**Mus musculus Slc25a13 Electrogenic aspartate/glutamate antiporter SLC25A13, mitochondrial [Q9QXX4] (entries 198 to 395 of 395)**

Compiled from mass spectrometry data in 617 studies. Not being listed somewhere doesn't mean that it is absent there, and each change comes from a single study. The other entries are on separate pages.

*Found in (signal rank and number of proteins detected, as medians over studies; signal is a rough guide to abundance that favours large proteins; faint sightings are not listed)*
splenic red pulp macrophages — no. 2700 of 6400 (1 study)
brain — no. 2600 of 6000 (21 studies, middle half 1300 to 3800)
B cells — no. 2700 of 6000 (3 studies, 1400 to 2800)
naive CD4+ T cells — no. 1900 of 3100 (1 study)
dorsal root ganglion — no. 3100 of 7900 (3 studies, 2000 to 3700)
glomerular endothelial cells — no. 2200 of 4000 (1 study)
retina — no. 2700 of 6100 (5 studies, 600 to 5300)
CD4+ T cells — no. 2900 of 6600 (6 studies, 2300 to 3900)
Pfa1 embryonic fibroblasts — no. 1900 of 2800 (1 study)
lung neutrophils — no. 2300 of 4200 (1 study)
small intestine — no. 2800 of 6000 (2 studies, 2300 to 3300)
natural killer cells — no. 2400 of 4600 (2 studies, 2400 to 2500)
bone marrow — no. 3200 of 7600 (2 studies, 2800 to 3500)
visceral adipose tissue — no. 3400 of 8700 (1 study)
nucleus pulposus — no. 2400 of 4300 (1 study)
primary myoblasts — no. 2700 of 5000 (2 studies, 1300 to 4100)
back skin — no. 2300 of 3600 (1 study)
subcutaneous adipose tissue — no. 3500 of 8700 (1 study)
thalamus — no. 3600 of 8800 (1 study)
full-grown oocytes — no. 2500 of 4200 (1 study)
femur — no. 3000 of 6200 (1 study)
sublingual gland — no. 2400 of 3900 (1 study)
bone marrow inflammatory monocytes — no. 3200 of 6700 (1 study)
muscle-tendon junction — no. 2300 of 3400 (1 study)
Hoxb8-derived neutrophils — no. 2400 of 3900 (1 study)
CLU177 cells — no. 2500 of 4100 (1 study)
embryonic cerebral cortex — no. 3100 of 6200 (2 studies, 3100 to 3200)
inhibitory forebrain neurons — no. 2500 of 3800 (1 study)
MIN6 cells — no. 3100 of 5600 (2 studies, 1700 to 4600)
spleen B cells — no. 3200 of 5900 (2 studies, 2400 to 4100)
activated splenocytes — no. 3000 of 5000 (1 study)
pericytes — no. 3000 of 5000 (1 study)
kidney medullary cells — no. 2800 of 4200 (1 study)
diaphragm — no. 3400 of 6100 (1 study)
hypothalamus — no. 3400 of 6200 (4 studies, 450 to 4500)
brown adipose tissue — no. 3600 of 7000 (2 studies, 2200 to 5100)
bone marrow pro/pre-B cells — no. 2900 of 4200 (1 study)
C2C12 cells — no. 3900 of 7200 (1 study)
spinal cord stem cell cultures — no. 3200 of 4900 (1 study)
MutuDC cells — no. 3700 of 6400 (1 study)
forebrain excitatory neurons — no. 3200 of 4700 (1 study)
activated B cells — no. 4300 of 7800 (2 studies, 3800 to 4700)
skin fibroblasts — no. 3600 of 5400 (1 study)
spermatocytes — no. 4300 of 7000 (1 study)

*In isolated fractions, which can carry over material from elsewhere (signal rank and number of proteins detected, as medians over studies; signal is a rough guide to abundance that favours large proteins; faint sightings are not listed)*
primary hepatocytes, insoluble fraction — no. 41 of 2200 (1 study)
mesothelial cells, membranes — no. 89 of 6000 (1 study)
heart, integral membranes — no. 47 of 1100 (1 study)
heart, decellularized extracellular matrix — no. 74 of 2600 (1 study)
kidney, integral membranes — no. 67 of 1700 (1 study)
liver, cytoplasm — no. 140 of 6600 (1 study)
kidney, extracted fraction — no. 94 of 2300 (1 study)
hippocampus, P2 membrane fraction — no. 110 of 2900 (1 study)
heart, membranes — no. 130 of 3800 (2 studies, 110 to 150)
liver, mitochondria — no. 94 of 1600 (9 studies, middle half 53 to 150)
liver, membranes — no. 150 of 3500 (1 study)
lung, integral membranes — no. 160 of 2200 (1 study)
kidney, mitochondria — no. 120 of 1100 (2 studies, 90 to 150)
small intestinal epithelial cells, membranes — no. 310 of 6400 (1 study)
striatum, synaptosomes — no. 340 of 7800 (1 study)
frontal cortex, synaptosomes — no. 230 of 3000 (1 study)
heart, mitochondria — no. 130 of 990 (14 studies, middle half 110 to 150)
spleen, integral membranes — no. 210 of 2200 (1 study)
embryonic stem cells, cell surface — no. 160 of 1000 (1 study)
primary hepatocytes, culture medium — no. 290 of 2900 (1 study)
intestinal organoids, mitochondria — no. 300 of 2700 (1 study)
heart left ventricle, soluble fraction — no. 390 of 3800 (1 study)
pancreas, soluble fraction — no. 400 of 4000 (1 study)
kidney tubular epithelial cells, mitochondria — no. 250 of 1400 (1 study)
inferior colliculus, synaptosome-enriched P2 fraction — no. 480 of 4700 (1 study)
macrophages, ribosomes — no. 290 of 1400 (1 study)
bone marrow, membranes — no. 750 of 8500 (1 study)
brain endothelial cells, extracellular vesicles — no. 580 of 4900 (1 study)
intestine, integral membranes — no. 370 of 1900 (1 study)
embryonic stem cells, nucleus — no. 760 of 6700 (1 study)
striatum, synaptic mitochondria — no. 300 of 1000 (1 study)
skeletal muscle, myofibrillar fraction — no. 320 of 1100 (1 study)
brain, mitochondria — no. 480 of 2400 (3 studies, 370 to 690)
hippocampus, synaptosomes — no. 630 of 4000 (2 studies, 100 to 1100)
B16-F10 cells, protein aggregates — no. 380 of 1400 (1 study)
urinary bladder, integral membranes — no. 450 of 1800 (1 study)
liver, nuclear extract — no. 870 of 6500 (1 study)
stem cells, chromatin — no. 800 of 4300 (1 study)
embryonic stem cells, mitotic chromosomes — no. 710 of 3100 (1 study)
neocortex, polysomes — no. 580 of 2000 (1 study)
embryonic stem cells, nuclear extract — no. 820 of 3800 (1 study)
synaptosomes — no. 900 of 3000 (1 study)
embryonic fibroblasts, membranes — no. 1000 of 3700 (1 study)

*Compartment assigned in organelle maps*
mitochondrion — cortical neurons, primary neurons, liver, E14TG2a cells, RAW264.7 cells

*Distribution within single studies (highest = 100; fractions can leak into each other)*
liver mitochondria 100, heart mitochondria 55, kidney mitochondria 43, brown adipose tissue mitochondria 1
right ventricle 100, left ventricle 32, left atrium 24, right atrium 22
podocytes 100, mesangial cells 94, glomerular endothelial cells 45
liver 100, kidney 56, brain 11
kidney 100, lung 7, thymus 1, spleen 1
blastocyst 100, 8-cell embryo 55, morula 42, late 1-cell embryo 20
BV-2 cells 100, cultured microglia 43, microglia 14
liver 100, kidney 64, brain 24
heart 100, liver 75, kidney 39, stomach 15, down to brain 3
paw skin 100, dorsal spinal cord 89, dorsal root ganglion 54, sciatic nerve 44
fractions of neural stem cells: whole 100, nucleus 80, cytosol 43
fractions of 4T1 cells: 2800 g pellet 100, blebbisomes 56, motile vesicles 40, large extracellular vesicles 17, down to small extracellular vesicles 1

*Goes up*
blastocysts from C57BL/6J female x PWK/PhJ male mice, cultured in vitro from 8-cell embryos vs full-grown oocytes of C57BL/6J female mice | blastocyst vs full-grown oocyte | quantified only in Blastocyst (n=2)
single pre-implantation mouse embryos | mTOR inhibitor (5 days) vs normal E4.5 | 1.7x (n=4)
sorted CD45-intermediate B220-intermediate IgM-negative pro- and pre-B cell precursors from bone marrow of mice | leukemia with heterozygous mutant IL7R vs control pro/pre-B cells | 2x (n=3)
brain of adult male C57BL/6 mice | repetitive mild closed head injury with vehicle vs naive uninjured | 1.7x (n=4)
primary CD4+ T cells from mice transduced with an empty vector | CD3/CD28 activation for 48 h vs non-stimulated, empty vector | 1.7x (n=4)
CD8+ T cells from wild-type mice | CD3/CD28 stimulation for 48 h vs not stimulated, Foxk1 knockout | 2x (n=4)
mouse embryonic fibroblasts and early iPSC colonies during reprogramming with Yamanaka factors | day 3 vs day 0 of reprogramming, wild-type | 1.9x (n=3)
immortalized mouse embryonic fibroblasts | Clpp knockout plus Lonp1 knockdown vs control | 1.9x (n=3)
epididymal visceral white adipose tissue of mice | 8 weeks high-fat diet vs 8 weeks regular chow | quantified only in HFD 8 wk (n=5)
epididymal visceral white adipose tissue of mice | 4 weeks high-fat diet then 4 weeks chow vs 8 weeks regular chow | quantified only in HFD then chow (n=5)
neutrophils differentiated from mouse Hoxb8 cells for 4 days vs mouse Hoxb8 cell-derived progenitors, before differentiation | day 4 neutrophils vs day 0 progenitors, control cells | 1.9x (n=3)
kidney of C57BL/6J mice | 4 weeks vs 1 week of age | 2.5x (n=10)
liver of male C57BL/6 mice | NPLC0393 vs no NPLC0393, both with CCl4 | 1.5x (n=3)
liver tissue of adult male C57BL/6N mice on a high-fat diet | IMT vs vehicle, both on a high-fat diet | 1.5x (n=3)
ultrapure mitochondria isolated from liver of adult male C57BL/6N mice on a high-fat diet | IMT vs vehicle, both on a high-fat diet | 1.6x (n=3)
cytoplasmic fraction of livers from 3-month-old C57BL/6 mice | p62 T352A knock-in vs p62 wild type, both with hepatocyte Atg7 knockout | 1.8x
mouse embryonic fibroblast (MEF) cells | osmotic stress (sucrose 450 mosm/L, 24 h) vs control medium, both mock transfected | 1.9x (n=5)
mouse embryonic fibroblast (MEF) cells | osmotic stress (sucrose 450 mosm/L, 24 h) vs control medium, both Bpgm knockdown | 1.8x (n=5)
oocyte-like cells (mini-oocytes) induced in culture from mouse embryonic stem cells vs fully grown oocytes collected from ovaries of mice | 4F mini-oocytes (day 21) vs in vivo fully grown oocytes | 2.2x (n=3)
oocyte-like cells (mini-oocytes) induced in culture from mouse embryonic stem cells vs fully grown oocytes collected from ovaries of mice | 8F mini-oocytes (day 21) vs in vivo fully grown oocytes | 2.6x (n=3)
neural stem cells differentiated in culture from mouse E14 embryonic stem cells | Mettl9 knockout vs wild type | 1.6x (n=3)
pancreatic islets of female mice | beta-cell Vps41 knockout vs floxed control | 1.5x (n=3)
primary hepatocytes isolated from liver of adult male C57BL/6NTac mice and 2D-cultured vs liver of adult male C57BL/6NTac mice | 24 h 2D culture of primary hepatocytes vs whole liver | 5.8x (n=8)
sorted male germ cells from mouse testis | zygotene vs leptotene spermatocytes | 2.2x (n=3)
testis of 11-month-old male mice | human aromatase overexpression (AROM+) vs wild type | 1.6x (n=3)

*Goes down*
CD19+ B cells sorted from lymph nodes of adult C57BL/6 mice | LPS and IL-4 (24 h) vs naive | 1.7x (n=3)
B cells purified from lymph nodes of adult C57BL/6 mice | anti-IgM (40 h) vs naive | 1.7x (n=3)
B cells purified from lymph nodes of adult C57BL/6 mice | anti-IgM + anti-CD40 (40 h) vs naive | 1.6x (n=3)
B cells purified from lymph nodes of adult C57BL/6 mice | anti-IgM + IL-4 (40 h) vs naive | 1.6x (n=3)
single pre-implantation mouse embryos | FOXO inhibitor vs none, both with L-carnitine under mTOR inhibitor for 5 days | 1.8x (n=5)
brain of adult male C57BL/6 mice | CR2-Crry vs vehicle after repetitive mild closed head injury | 1.7x (n=5)
anti-CD3-activated CD8 T cells from spleens of OT-I/Cas9 mice, expanded in culture | Tmed10 knockout vs non-targeting control sgRNA | 2.5x (n=6)
EpCAM+ colonic epithelial cells sorted from distal colon of C57BL/6 mice | wild-type C. rodentium-attached cells (6 dpi) vs uninfected | 1.5x (n=3)
EpCAM+ colonic epithelial cells sorted from distal colon of C57BL/6 mice | CRM12 C. rodentium-attached cells (6 dpi) vs uninfected | 1.4x (n=3)
in vitro activated cytotoxic T lymphocytes from mouse, maintained in IL-2 | Usp30 knockout vs wild type, IL-2 maintained | 3.9x (n=4)
in vitro activated cytotoxic T lymphocytes from mouse, maintained in IL-2 | Usp30 knockout vs wild type, both restimulated with anti-CD3 for 4.5 h | 3.8x (n=4)
in vitro activated cytotoxic T lymphocytes from mouse, maintained in IL-2 | Usp30 knockout vs wild type, both restimulated with anti-CD3 for 4.5 h plus cycloheximide | 4x (n=4)
mouse embryonic stem cells (E14TG2a) differentiated towards epiblast-like cells | 72 h of epiblast-like cell induction vs untreated | 1.6x (n=4)
mouse E14Tg2a embryonic stem cells | serum/LIF steady state vs 2iL ground state | 2.7x (n=3)
ribosome-associated proteins enriched by RAPIDASH from mouse E14 embryonic stem cells vs ribosome-containing sucrose cushion pellet from mouse E14 embryonic stem cells | RAPIDASH eluate vs sucrose cushion pellet | 1.7x (n=3)
epiblast-like cells differentiated for 48 h from mouse J1 embryonic stem cells vs naive mouse J1 embryonic stem cells cultured in 2i/LIF | epiblast-like cells (48 h differentiation) vs naive embryonic stem cells, both wild type | 1.7x (n=3)
mouse embryonic stem cell-derived gastruloids | 72 h vs 0 h | 1.6x (n=3)
hearts of 26-day-old Bud23 fl/fl mice | Bud23 knockout (Mck-Cre) vs Cre-negative littermate control | 2x (n=3)
heart tissue of mice | heterozygous Chchd10 mutant knock-in vs wild type | 2.6x (n=4)
Percoll-purified mitochondria from hearts of mice | Mterf4 knockout vs control | 1.5x (n=4)
hearts of mice | AAV wild-type Rbm20 vs PBS, in wild-type mice | 1.4x (n=4)
hearts of mice | Rbm20-R636Q homozygous (DCM) vs wild type, both given PBS | 1.4x (n=4)
NP-40 soluble fraction of left ventricles of 14-17 week old mice | Rbm20 P635L knock-in vs wild type | 1.6x (n=6)
NP-40 soluble fraction of left ventricles of 14-17 week old mice | Rbm20 R636Q knock-in vs wild type | 1.9x (n=6)
kidney of adult mice | unilateral ureteral obstruction vs sham operation | 6.2x (n=5)
mitochondria isolated from liver of adult C3H/HeJ mice | DEN-induced tumor vs nontumor tissue of DEN-treated mice | 1.8x (n=9)
liver of BALB/c nude mice | SEKI melanoma xenograft cachexia vs tumour-free controls, females | 1.4x (n=2)
liver of BALB/c nude mice | SEKI melanoma xenograft cachexia vs tumour-free controls, males | 1.3x (n=2)
liver of male C57BL/6 mice | CCl4 vs olive oil control | 1.5x (n=3)
liver of LAP-tTA/tetO-MYC mice | MYC-driven hepatocellular carcinoma (MYC on) vs normal liver (MYC off) | 2.1x (n=9)
liver of adult C57BL/6 mice | NRF1 knockout vs control | 1.9x (n=12)
livers of adult female mice after 24 h fasting | hepatocyte Tsc1 knockout with RagA GTP vs wild type | 1.6x (n=4)
liver of mice | advanced NASH (fibrotic) vs normal | 1.7x (n=8)
cytoplasmic fraction of livers from 3-month-old C57BL/6 mice | hepatocyte-specific Atg7 knockout vs control | 2.3x
cytoplasmic fraction of livers from 3-month-old C57BL/6 mice | hepatocyte Atg7 knockout with p62 S351A vs control | 1.7x
SILAC heavy-labelled mouse MIN6 insulinoma cells | lean-mouse adipocyte EVs (ultracentrifugation) vs vehicle | 1.5x (n=4)
purified monocytic myeloid-derived suppressor cells differentiated ex vivo from bone marrow of C57BL/6 mice vs ex vivo differentiated bone marrow-derived myeloid cells of C57BL/6 mice cultured in B16F0-MCSF conditioned medium | monocytic MDSC vs TAM | 2.6x (n=3)
naive CD4+ T cells purified from spleens of mice | 24 h activation with anti-CD3/CD28 vs resting, young mice | 1.9x (n=3)
polysome fraction from neocortex of CD-1 mice | E17 vs E15.5 | 2.1x (n=3)
phagosomes isolated from RAW264.7 mouse macrophages | IFN-γ activation vs resting | 2.8x (n=3)
right ventricle of mice | Pkp2 conditional knockout vs control | 1.6x (n=5)
right ventricle of adult mice | high-fat diet, L-NAME and chronic hypoxia vs standard chow diet | 1.6x (n=4)

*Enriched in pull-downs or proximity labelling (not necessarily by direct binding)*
microcystin-LR bead pull-downs from mouse embryonic fibroblasts | microcystin-LR beads vs empty beads, double knockout cells | 2.6x (n=3)
TRAP eluates from hearts of RiboTag mice | HA ribosome pull-down vs control without HA, sham surgery | 2.1x (n=4)
streptavidin pull-downs of mitochondrial proximity-labeled proteins from dissociated kidney cells of healthy C57BL/6 mice | photocatalyst CAT-S labeling vs no-catalyst control | 2.7x (n=3)

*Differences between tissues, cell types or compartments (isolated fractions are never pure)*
Mus musculus 4T1 cells | big EVs vs small EVs | quantified only in big EVs (n=3)
extracellular vesicles from mouse 4T1 breast cancer cells | MoVes vs small EVs | 38x higher (n=3)
extracellular vesicles from mouse 4T1 breast cancer cells | MoVes vs large EVs | 2x higher (n=3)
Mus musculus | abscess interface vs cortex, 10 days post infection | 5.1x lower (n=2)
Mus musculus | brain capillary fraction vs whole brain lysate | 1.8x higher (n=4)
Mus musculus | isolated brain endothelial cells vs full brain tissue | 2.6x higher (n=4)
Mus musculus | dorsal spinal cord vs dorsal root ganglia | 1.7x higher (n=6)
FACS-sorted cells from mouse embryonic stem cell-derived gastruloids | BFP-positive vs reporter-negative cells | 1.6x higher (n=3)
Mus musculus mitochondria | heart vs brown adipose tissue | 150x higher (n=5)
Mus musculus mitochondria | kidney vs liver | 2.3x lower (n=5)
Mus musculus | kidney vs brain | 5x higher (n=2)
Mus musculus | kidney vs brain | 2.6x higher (n=2)
Mus musculus nuclear extract | kidney vs liver, ZT4 | 4.6x lower (n=3)
Mus musculus mitochondria | liver vs heart | 1.8x higher (n=5)
Mus musculus | liver vs brain | 9.1x higher (n=2)
Mus musculus | liver vs brain | 4.1x higher (n=2)
Mus musculus | lung vs kidney | 17x lower (n=3)
Mus musculus membranes | lung vs liver | 8.4x lower (n=3)
Mus musculus nuclear extract | lung vs liver, ZT7 | 5.2x lower (n=3)
Mus musculus nuclear extract | lung vs liver, ZT10 | 12x lower (n=3)
Mus musculus | mesangial cells vs endothelial cells | 2x higher (n=5)
mouse neural stem cells | nucleus vs cytosol | 1.7x higher (n=4)
Mus musculus | pDC vs cDC1 | 1.7x higher (n=4)
Mus musculus | pDC vs cDC2 | 1.5x higher (n=4)
Mus musculus | podocytes vs endothelial cells | 2x higher (n=5)
heart tissue of mice | right atrium vs right ventricle | 4.5x lower (n=3)
Mus musculus | epithelial cell-enriched fraction vs whole jejunum tissue | 1.8x higher (n=9)
soleus muscle of mice, dissected into parts | tendon vs muscle-tendon junction | 2.3x higher (n=4)